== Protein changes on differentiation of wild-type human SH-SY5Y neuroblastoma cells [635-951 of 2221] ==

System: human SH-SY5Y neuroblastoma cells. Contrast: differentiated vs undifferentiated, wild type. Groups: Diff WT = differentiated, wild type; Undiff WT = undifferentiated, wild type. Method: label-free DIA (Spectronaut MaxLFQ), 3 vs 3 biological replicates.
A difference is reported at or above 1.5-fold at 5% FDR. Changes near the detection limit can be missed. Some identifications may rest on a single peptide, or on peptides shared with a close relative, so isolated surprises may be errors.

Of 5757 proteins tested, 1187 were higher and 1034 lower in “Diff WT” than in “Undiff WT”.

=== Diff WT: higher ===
Gene name,Name,Fold,Consistent replicates
KIF5C,Kinesin heavy chain isoform 5C,3.5×,3/3
MAP1B,Microtubule-associated protein 1B,3.5×,3/3
CDS2,Phosphatidate cytidylyltransferase 2,3.5×,3/3
TUBB2A,Tubulin beta-2A chain,3.5×,3/3
TUBB4A,Tubulin beta-4A chain,3.5×,3/3
TXNRD1,"Thioredoxin reductase 1, cytoplasmic",3.5×,3/3
PLPP6,Polyisoprenoid diphosphate/phosphate phosphohydrolase PLPP6,3.5×,3/3
NLRX1,NLR family member X1,3.5×,3/3
PLA2G15,Lysosomal phospholipase A and acyltransferase,3.5×,3/3
ATAT1,Alpha-tubulin N-acetyltransferase 1,3.5×,3/3
GM2A,Ganglioside GM2 activator,3.5×,3/3
ZNF532,Zinc finger protein 532,3.5×,3/3
KCTD1,BTB/POZ domain-containing protein KCTD1,3.4×,3/3
KATNB1,Katanin p80 WD40 repeat-containing subunit B1,3.4×,2/2
STARD3NL,STARD3 N-terminal-like protein,3.4×,3/3
BLOC1S1,Biogenesis of lysosome-related organelles complex 1 subunit 1,3.4×,3/3
POLR2L,"DNA-directed RNA polymerases I, II, and III subunit RPABC5",3.4×,3/3
CNP,"2',3'-cyclic-nucleotide 3'-phosphodiesterase",3.4×,3/3
LAMP2,Lysosome-associated membrane glycoprotein 2,3.4×,3/3
MYEF2,"Isoform of Q9P2K5, Myelin expression factor 2",3.4×,3/3
WBP2,WW domain-binding protein 2,3.4×,3/3
MAPRE2,Microtubule-associated protein RP/EB family member 2,3.4×,3/3
MAPRE3,Microtubule-associated protein RP/EB family member 3,3.4×,3/3
DBH,Dopamine beta-hydroxylase,3.4×,3/3
GPRIN1,G protein-regulated inducer of neurite outgrowth 1,3.4×,3/3
H1-0,Histone H1.0,3.3×,3/3
SBF1,Myotubularin-related protein 5,3.3×,3/3
SH3BGRL2,SH3 domain-binding glutamic acid-rich-like protein 2,3.3×,3/3
ZNF362,Zinc finger protein 362,3.3×,3/3
EXOC6B,Exocyst complex component 6B,3.3×,3/3
TRIM46,Tripartite motif-containing protein 46,3.3×,3/3
TMX4,Thioredoxin-related transmembrane protein 4,3.3×,3/3
NAA35,"N-alpha-acetyltransferase 35, NatC auxiliary subunit",3.3×,3/3
CLN5,Bis(monoacylglycero)phosphate synthase CLN5,3.2×,3/3
SELENOF,Selenoprotein F,3.2×,3/3
PBX1,Pre-B-cell leukemia transcription factor 1,3.2×,3/3
AFAP1,Actin filament-associated protein 1,3.2×,3/3
ZNF22,Zinc finger protein 22,3.2×,3/3
LRRC4B,Leucine-rich repeat-containing protein 4B,3.2×,3/3
SLC38A10,Solute carrier family 38 member 10,3.2×,3/3
QPRT,Nicotinate-nucleotide pyrophosphorylase [carboxylating],3.2×,3/3
ADD2,Beta-adducin,3.2×,3/3
CNTFR,Ciliary neurotrophic factor receptor subunit alpha,3.1×,3/3
HDHD3,Haloacid dehalogenase-like hydrolase domain-containing protein 3,3.1×,3/3
PJA2,E3 ubiquitin-protein ligase Praja-2,3.1×,3/3
UBE2Z,Ubiquitin-conjugating enzyme E2 Z,3.1×,3/3
KATNAL1,Katanin p60 ATPase-containing subunit A-like 1,3.1×,3/3
MAPK7,Mitogen-activated protein kinase 7,3.1×,3/3
CORO1A,Coronin-1A,3.1×,3/3
PRAF2,PRA1 family protein 2,3.1×,3/3
PHPT1,14 kDa phosphohistidine phosphatase,3.1×,3/3
ROR1,Inactive tyrosine-protein kinase transmembrane receptor ROR1,3.1×,3/3
HDGFL3,Hepatoma-derived growth factor-related protein 3,3.1×,3/3
CYB5R1,NADH-cytochrome b5 reductase 1,3.1×,3/3
GGA1,ADP-ribosylation factor-binding protein GGA1,3.1×,3/3
RBPMS,RNA-binding protein with multiple splicing,3.1×,3/3
MECP2,Methyl-CpG-binding protein 2,3.1×,3/3
TRIM16,Tripartite motif-containing protein 16,3×,3/3
KIF3B,Kinesin-like protein KIF3B,3×,3/3
ASAP1,"Arf-GAP with SH3 domain, ANK repeat and PH domain-containing protein 1",3×,3/3
PITPNC1,Cytoplasmic phosphatidylinositol transfer protein 1,3×,3/3
ECI1,"Enoyl-CoA delta isomerase 1, mitochondrial",3×,3/3
QDPR,Dihydropteridine reductase,3×,3/3
DCTN6,Dynactin subunit 6,3×,3/3
TOM1L2,TOM1-like protein 2,3×,3/3
PSEN1,Presenilin-1,3×,3/3
SDSL,Serine dehydratase-like,3×,3/3
RMC1,Regulator of MON1-CCZ1 complex,3×,3/3
CASP9,Caspase-9,3×,3/3
DDAH2,Putative hydrolase DDAH2,3×,3/3
PITHD1,PITH domain-containing protein 1,3×,3/3
BCAP29,B-cell receptor-associated protein 29,3×,3/3
COL3A1,Collagen alpha-1(III) chain,3×,3/3
PPP2R5B,Serine/threonine-protein phosphatase 2A 56 kDa regulatory subunit beta isoform,3×,3/3
CYSTM1,Cysteine-rich and transmembrane domain-containing protein 1,3×,3/3
TMED8,Protein TMED8,3×,3/3
C8orf82,UPF0598 protein C8orf82,2.9×,3/3
NEFL,Neurofilament light polypeptide,2.9×,3/3
EEF1A2,Elongation factor 1-alpha 2,2.9×,3/3
BRPF1,Peregrin,2.9×,3/3
ARHGEF18,Rho guanine nucleotide exchange factor 18,2.9×,3/3
NCALD,Neurocalcin-delta,2.9×,3/3
SLC25A46,Mitochondrial outer membrane protein SLC25A46,2.9×,3/3
GUSB,Beta-glucuronidase,2.9×,3/3
WDR54,WD repeat-containing protein 54,2.9×,3/3
SS18L2,SS18-like protein 2,2.9×,3/3
RFTN1,Raftlin,2.9×,3/3
SEPTIN5,Septin-5,2.9×,3/3
SPATS2L,SPATS2-like protein,2.9×,3/3
FN3K,Fructosamine-3-kinase,2.9×,3/3
TXNRD2,"Thioredoxin reductase 2, mitochondrial",2.9×,3/3
BSDC1,BSD domain-containing protein 1,2.9×,3/3
SNX24,Sorting nexin-24,2.9×,3/3
SV2A,Synaptic vesicle glycoprotein 2A,2.9×,3/3
TPI1,Triosephosphate isomerase,2.8×,3/3
ARHGAP12,Rho GTPase-activating protein 12,2.8×,3/3
MEX3D,RNA-binding protein MEX3D,2.8×,3/3
LSM14B,Protein LSM14 homolog B,2.8×,3/3
BORCS5,BLOC-1-related complex subunit 5,2.8×,3/3
NKX2-8/NKX2-2,Homeobox protein Nkx-2.8,2.8×,3/3
AVL9,Late secretory pathway protein AVL9 homolog,2.8×,3/3
ZNF629,Zinc finger protein 629,2.8×,3/3
NUMBL,Numb-like protein,2.8×,3/3
CADM1,Cell adhesion molecule 1,2.8×,3/3
PDPK1,3-phosphoinositide-dependent protein kinase 1,2.8×,3/3
ADD3,Gamma-adducin,2.8×,3/3
BAG1,BAG family molecular chaperone regulator 1,2.8×,3/3
CACNB3,Voltage-dependent L-type calcium channel subunit beta-3,2.8×,3/3
RP9,Retinitis pigmentosa 9 protein,2.8×,3/3
MEIS2,Homeobox protein Meis2,2.8×,3/3
SCD,Stearoyl-CoA desaturase,2.8×,3/3
IAH1,Isoamyl acetate-hydrolyzing esterase 1 homolog,2.8×,3/3
LRCH4,Leucine-rich repeat and calponin homology domain-containing protein 4,2.8×,3/3
HSCB,Iron-sulfur cluster co-chaperone protein HscB,2.8×,3/3
TMEM179B,Transmembrane protein 179B,2.8×,3/3
BRD9,Bromodomain-containing protein 9,2.7×,3/3
GLIPR2,Golgi-associated plant pathogenesis-related protein 1,2.7×,3/3
DHCR7,7-dehydrocholesterol reductase,2.7×,3/3
CAMK2G,Calcium/calmodulin-dependent protein kinase type II subunit gamma,2.7×,3/3
CDKN2A,Cyclin-dependent kinase inhibitor 2A,2.7×,3/3
PACC1,Proton-activated chloride channel,2.7×,3/3
BORCS7,BLOC-1-related complex subunit 7,2.7×,3/3
GGH,Gamma-glutamyl hydrolase,2.7×,3/3
TSPAN3,Tetraspanin-3,2.7×,3/3
GRIPAP1,GRIP1-associated protein 1,2.7×,3/3
SS18L1,Calcium-responsive transactivator,2.7×,3/3
SPTBN2,"Spectrin beta chain, non-erythrocytic 2",2.7×,3/3
RNASET2,Ribonuclease T2,2.7×,3/3
PSMB6,Proteasome subunit beta type-6,2.7×,3/3
AKAP12,A-kinase anchor protein 12,2.7×,3/3
A0A6Q8PF18,"readthrough, Tripartite motif-containing protein 2",2.7×,3/3
AP3B2,AP-3 complex subunit beta-2,2.7×,3/3
NT5E,5'-nucleotidase,2.6×,3/3
DHCR24,"Isoform of Q15392, Delta(24)-sterol reductase",2.6×,3/3
WIPI2,WD repeat domain phosphoinositide-interacting protein 2,2.6×,3/3
PDP1,"[Pyruvate dehydrogenase [acetyl-transferring]]-phosphatase 1, mitochondrial",2.6×,3/3
LYSMD1,LysM and putative peptidoglycan-binding domain-containing protein 1,2.6×,3/3
ZNF800,Zinc finger protein 800,2.6×,3/3
TMEM184C,Transmembrane protein 184C,2.6×,3/3
TCP11L1,T-complex protein 11-like protein 1,2.6×,3/3
KLHL42,Kelch-like protein 42,2.6×,3/3
TSC22D4,TSC22 domain family protein 4,2.6×,3/3
SPG21,Maspardin,2.6×,3/3
NKIRAS2,NF-kappa-B inhibitor-interacting Ras-like protein 2,2.6×,3/3

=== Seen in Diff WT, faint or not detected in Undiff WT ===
Gene name,Description,Replicates detected
GMIP,GEM-interacting protein,3/3
SYN2,Synapsin-2,3/3
STMN4,Stathmin-4,3/3
RIMBP2,RIMS-binding protein 2,3/3
B4GALNT1,"Beta-1,4 N-acetylgalactosaminyltransferase 1",3/3
ANK1,Ankyrin-1,3/3
RASSF2,Ras association domain-containing protein 2,3/3
PCDH1,Protocadherin-1,3/3
TMPPE,Transmembrane protein with metallophosphoesterase domain,3/3
NRXN1,Neurexin-1,3/3
PLXNA1,Plexin-A1,3/3
DPP6,A-type potassium channel modulatory protein DPP6,3/3
ATP9A,Probable phospholipid-transporting ATPase IIA,3/3
HPS5,BLOC-2 complex member HPS5,3/3
JUN,Transcription factor Jun,3/3
CD109,CD109 antigen,3/3
NADSYN1,Glutamine-dependent NAD(+) synthetase,3/3
ST8SIA3,"Alpha-N-acetylneuraminate alpha-2,8-sialyltransferase ST8SIA3",3/3
KCTD7,BTB/POZ domain-containing protein KCTD7,3/3
LHX6,LIM/homeobox protein Lhx6,3/3
LMTK2,Serine/threonine-protein kinase LMTK2,3/3
CBR4,3-oxoacyl-[acyl-carrier-protein] reductase,3/3
NAV1,Neuron navigator 1,3/3
KHNYN,Protein KHNYN,3/3
CCNT2,Cyclin-T2,3/3
ITGB1BP1,Integrin beta-1-binding protein 1,3/3
TFAP2A,Transcription factor AP-2-alpha,3/3
SSNA1,Microtubule nucleation factor SSNA1,3/3
STARD4,StAR-related lipid transfer protein 4,3/3

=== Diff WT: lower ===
Gene,Name,Fold,Consistent replicates
COLEC11,Collectin-11,2.9×,3/3
TANC1,Protein TANC1,2.9×,2/2
NIN,Ninein,2.9×,3/3
UAP1,UDP-N-acetylhexosamine pyrophosphorylase,2.9×,3/3
ADGRL2,Adhesion G protein-coupled receptor L2,2.9×,3/3
PYGL,"Glycogen phosphorylase, liver form",2.8×,2/2
NIP7,60S ribosome subunit biogenesis protein NIP7 homolog,2.8×,3/3
PNO1,RNA-binding protein PNO1,2.8×,3/3
BIN1,Myc box-dependent-interacting protein 1,2.8×,3/3
PTPN11,Tyrosine-protein phosphatase non-receptor type 11,2.8×,3/3
VAV2,Guanine nucleotide exchange factor VAV2,2.8×,3/3
RPS19BP1,Active regulator of SIRT1,2.8×,3/3
NCAPD2,Condensin complex subunit 1,2.8×,3/3
ACADS,"Short-chain specific acyl-CoA dehydrogenase, mitochondrial",2.8×,3/3
MTR,Methionine synthase,2.8×,3/3
SEC24D,Protein transport protein Sec24D,2.8×,3/3
CEP44,Centrosomal protein of 44 kDa,2.8×,3/3
COTL1,Coactosin-like protein,2.8×,3/3
TRIP13,Pachytene checkpoint protein 2 homolog,2.8×,3/3
AARS1,"Alanine--tRNA ligase, cytoplasmic",2.8×,3/3
SYPL1,Synaptophysin-like protein 1,2.8×,3/3
DDX52,Probable ATP-dependent RNA helicase DDX52,2.7×,3/3
NOP14,Nucleolar protein 14,2.7×,3/3
SLC16A1,Monocarboxylate transporter 1,2.7×,3/3
SLC39A14,Metal cation symporter ZIP14,2.7×,3/3
KRTCAP2,Dolichyl-diphosphooligosaccharide--protein glycosyltransferase subunit KCP2,2.7×,3/3
ABHD11,sn-1-specific diacylglycerol lipase ABHD11,2.7×,3/3
PDE3A,"cGMP-inhibited 3',5'-cyclic phosphodiesterase 3A",2.7×,2/2
NOC4L,Nucleolar complex protein 4 homolog,2.7×,3/3
DOLK,Dolichol kinase,2.7×,2/2
LRRC8C,Volume-regulated anion channel subunit LRRC8C,2.7×,2/2
ITGA1,Integrin alpha-1,2.7×,3/3
GALK1,Galactokinase,2.7×,3/3
NFKB2,Nuclear factor NF-kappa-B p100 subunit,2.7×,3/3
DDX39A,ATP-dependent RNA helicase DDX39A,2.7×,3/3
MAD2L1,Mitotic spindle assembly checkpoint protein MAD2A,2.7×,3/3
OXNAD1,Oxidoreductase NAD-binding domain-containing protein 1,2.7×,2/2
PNP,Purine nucleoside phosphorylase,2.7×,3/3
ACAD10,Acyl-CoA dehydrogenase family member 10,2.7×,3/3
FASN,Fatty acid synthase,2.7×,3/3
APRT,Adenine phosphoribosyltransferase,2.7×,3/3
PDLIM5,PDZ and LIM domain protein 5,2.7×,3/3
NOL10,Nucleolar protein 10,2.7×,3/3
MIER3,Mesoderm induction early response protein 3,2.7×,2/2
PPP2R5A,Serine/threonine-protein phosphatase 2A 56 kDa regulatory subunit alpha isoform,2.7×,3/3
ABCB8,Mitochondrial potassium channel ATP-binding subunit,2.6×,3/3
NCAPG,Condensin complex subunit 3,2.6×,3/3
FLNA,Filamin-A,2.6×,3/3
GPC6,Glypican-6,2.6×,3/3
CCND1,G1/S-specific cyclin-D1,2.6×,2/2
PCID2,PCI domain-containing protein 2,2.6×,3/3
RPS26,Small ribosomal subunit protein eS26,2.6×,3/3
IQGAP3,Ras GTPase-activating-like protein IQGAP3,2.6×,3/3
MRTO4,mRNA turnover protein 4 homolog,2.6×,3/3
NOP16,Nucleolar protein 16,2.6×,3/3
NOL11,Nucleolar protein 11,2.6×,3/3
PRIM2,DNA primase large subunit,2.6×,3/3
PPFIBP2,Liprin-beta-2,2.6×,3/3
PIGN,"Isoform of O95427, GPI ethanolamine phosphate transferase 1",2.6×,3/3
YIF1A,Protein YIF1A,2.6×,3/3
HEATR1,HEAT repeat-containing protein 1,2.6×,3/3
LYRM7,Complex III assembly factor LYRM7,2.6×,3/3
EML3,Echinoderm microtubule-associated protein-like 3,2.6×,2/2
HMBOX1,Homeobox-containing protein 1,2.6×,3/3
YPEL5,Protein yippee-like 5,2.6×,3/3
DCAF13,DDB1- and CUL4-associated factor 13,2.5×,3/3
ZEB2,Zinc finger E-box-binding homeobox 2,2.5×,2/2
KIF15,Kinesin-like protein KIF15,2.5×,3/3
BID,BH3-interacting domain death agonist,2.5×,3/3
RPS24,Small ribosomal subunit protein eS24,2.5×,3/3
HSP90AA4P,Putative heat shock protein HSP 90-alpha A4,2.5×,3/3
OAT,"Ornithine aminotransferase, mitochondrial",2.5×,3/3
PPAT,Amidophosphoribosyltransferase,2.5×,3/3
COLGALT1,Procollagen galactosyltransferase 1,2.5×,3/3
YJU2,Splicing factor YJU2,2.5×,2/2
RAB32,Ras-related protein Rab-32,2.5×,3/3
C8orf33,UPF0488 protein C8orf33,2.5×,3/3
CAMK1D,Calcium/calmodulin-dependent protein kinase type 1D,2.5×,3/3
B2M,Beta-2-microglobulin,2.5×,3/3
POLR1B,DNA-directed RNA polymerase I subunit RPA2,2.5×,3/3
NAA16,"N-alpha-acetyltransferase 16, NatA auxiliary subunit",2.5×,3/3
GART,Trifunctional purine biosynthetic protein adenosine-3,2.5×,3/3
NLE1,Notchless protein homolog 1,2.5×,3/3
PFKP,"ATP-dependent 6-phosphofructokinase, platelet type",2.5×,3/3
PRPS2,Ribose-phosphate pyrophosphokinase 2,2.5×,3/3
TARS1,"Threonine--tRNA ligase 1, cytoplasmic",2.5×,3/3
HSPBP1,Hsp70-binding protein 1,2.5×,3/3
CDC45,Cell division control protein 45 homolog,2.5×,3/3
PUS7,Pseudouridylate synthase 7 homolog,2.4×,3/3
EXOSC2,Exosome complex component RRP4,2.4×,3/3
DSCAML1,Cell adhesion molecule DSCAML1,2.4×,3/3
HSPB1,Heat shock protein beta-1,2.4×,3/3
NCAPH,Condensin complex subunit 2,2.4×,3/3
IPO4,Importin-4,2.4×,3/3
PRIM1,DNA primase small subunit,2.4×,3/3
RB1,Retinoblastoma-associated protein,2.4×,3/3
ABCE1,ATP-binding cassette sub-family E member 1,2.4×,3/3
AK6,Adenylate kinase isoenzyme 6,2.4×,3/3
PYCR1,"Pyrroline-5-carboxylate reductase 1, mitochondrial",2.4×,3/3
CDK4,Cyclin-dependent kinase 4,2.4×,3/3
ITPR1,"Inositol 1,4,5-trisphosphate-gated calcium channel ITPR1",2.4×,3/3
ENO1,Alpha-enolase,2.4×,3/3
LRRC58,Leucine-rich repeat-containing protein 58,2.4×,3/3
FANCI,Fanconi anemia group I protein,2.4×,3/3
HAT1,Histone acetyltransferase type B catalytic subunit,2.4×,3/3
SHC1,SHC-transforming protein 1,2.4×,3/3
IPO7,Importin-7,2.4×,3/3
TAGLN2,Transgelin-2,2.4×,3/3
RNPC3,RNA-binding region-containing protein 3,2.4×,2/2
MTAP,S-methyl-5'-thioadenosine phosphorylase,2.4×,3/3
NAB2,NGFI-A-binding protein 2,2.4×,3/3
RCN1,Reticulocalbin-1,2.4×,3/3
ATP6V0A2,V-type proton ATPase 116 kDa subunit a 2,2.4×,3/3
NFIC,Nuclear factor 1 C-type,2.4×,3/3
LARP4,La-related protein 4,2.4×,3/3
NCAPD3,Condensin-2 complex subunit D3,2.4×,3/3
PTRH2,"Peptidyl-tRNA hydrolase 2, mitochondrial",2.3×,3/3
PTBP2,Polypyrimidine tract-binding protein 2,2.3×,3/3
MDN1,Midasin,2.3×,3/3
ANTXR1,Anthrax toxin receptor 1,2.3×,3/3
UTP14A,U3 small nucleolar RNA-associated protein 14 homolog A,2.3×,3/3
MTMR14,"Phosphatidylinositol-3,5-bisphosphate 3-phosphatase MTMR14",2.3×,3/3
MORC3,MORC family CW-type zinc finger protein 3,2.3×,3/3
HAUS5,HAUS augmin-like complex subunit 5,2.3×,3/3
RPS7,Small ribosomal subunit protein eS7,2.3×,3/3
WDR36,WD repeat-containing protein 36,2.3×,3/3
CHD9,Chromodomain-helicase-DNA-binding protein 9,2.3×,3/3
PWP2,Periodic tryptophan protein 2 homolog,2.3×,3/3
PPP3CA,Protein phosphatase 3 catalytic subunit alpha,2.3×,3/3
RIOX2,Ribosomal oxygenase 2,2.3×,3/3
SNUPN,Snurportin-1,2.3×,3/3
ANAPC4,Anaphase-promoting complex subunit 4,2.3×,3/3
CDK1,Cyclin-dependent kinase 1,2.3×,3/3
TFRC,Transferrin receptor protein 1,2.3×,3/3
MCCC1,"Methylcrotonoyl-CoA carboxylase subunit alpha, mitochondrial",2.3×,3/3
UTP11,Probable U3 small nucleolar RNA-associated protein 11,2.3×,3/3
ERCC6L,DNA excision repair protein ERCC-6-like,2.3×,3/3
PRMT1,Protein arginine N-methyltransferase 1,2.3×,3/3
MTHFD2,"Bifunctional methylenetetrahydrofolate dehydrogenase/cyclohydrolase, mitochondrial",2.3×,3/3
MPI,Mannose-6-phosphate isomerase,2.3×,3/3
EIF3M,Eukaryotic translation initiation factor 3 subunit M,2.3×,3/3
ACAT1,"Acetyl-CoA acetyltransferase, mitochondrial",2.3×,3/3
PDCD2,Programmed cell death protein 2,2.2×,3/3
P3H1,Prolyl 3-hydroxylase 1,2.2×,3/3